Title: Pseudomonas aeruginosa PA3087 (Calcineurin-like phosphoesterase domain-containing protein)

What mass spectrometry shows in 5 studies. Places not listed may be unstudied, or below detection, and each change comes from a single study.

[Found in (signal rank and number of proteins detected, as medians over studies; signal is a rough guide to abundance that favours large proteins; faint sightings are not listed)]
cultured cells (Pseudomonas aeruginosa with Pseudomonas phage phiKZ); rank 1600 of 2700 (1 study)
cultured cells; rank 2400 of 3900 (3 studies, 2000 to 2600)

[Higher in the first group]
hydrogen peroxide (2 h) vs untreated 2 h control, in Pseudomonas aeruginosa clinical isolate LESB58 grown in cation-adjusted Mueller-Hinton broth: 2-fold (n=4)